# Small molecules in human serum from the T1000 collection by untargeted LC-MS/MS

Blood serum from human donors in the T1000 collection was analysed by untargeted liquid chromatography–tandem mass spectrometry. Compounds were named by matching their fragmentation spectra to reference libraries, so the list covers only molecules with a good library match rather than the full serum metabolome.

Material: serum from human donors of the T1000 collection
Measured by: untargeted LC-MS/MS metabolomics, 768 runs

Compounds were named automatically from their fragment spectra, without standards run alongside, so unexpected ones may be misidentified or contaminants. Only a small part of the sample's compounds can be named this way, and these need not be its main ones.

Glutamine	identified in 761 of 768 runs
Phenylacetylglutamine	identified in 761 of 768 runs
Arginine	identified in 758 of 768 runs
Hypaphorine	identified in 720 of 768 runs
Kynurenine	identified in 654 of 768 runs
Asp-Phe	identified in 566 of 768 runs
Histidine	identified in 490 of 768 runs
Tyrosine	identified in 465 of 768 runs
CAR 2:0	identified in 367 of 768 runs
Methionine	identified in 343 of 768 runs
Cystine	identified in 181 of 768 runs
Choline	identified in 178 of 768 runs
Phenylalanyl-tryptophan	identified in 140 of 768 runs
Cotinine	identified in 117 of 768 runs
Glycocholic acid	identified in 106 of 768 runs
Glycoursodeoxycholic acid	identified in 104 of 768 runs
Phenylacetylcarnitine	identified in 103 of 768 runs
Acetaminophen	identified in 70 of 768 runs
Acetaminophen sulfate	identified in 47 of 768 runs
Ibuprofen carboxylic acid	identified in 39 of 768 runs

Alongside common amino acids, acetylcarnitine and glycine-conjugated bile acids, the list includes phenylacetylglutamine, a host conjugate of phenylacetate made by gut bacteria from phenylalanine. Several entries record what donors ate, smoked or took rather than endogenous metabolism: hypaphorine found in legumes, Asp-Phe that can arise from the sweetener aspartame, cotinine from nicotine, and acetaminophen, acetaminophen sulfate and an ibuprofen metabolite. Names come from spectral matching alone, so isomers cannot always be told apart.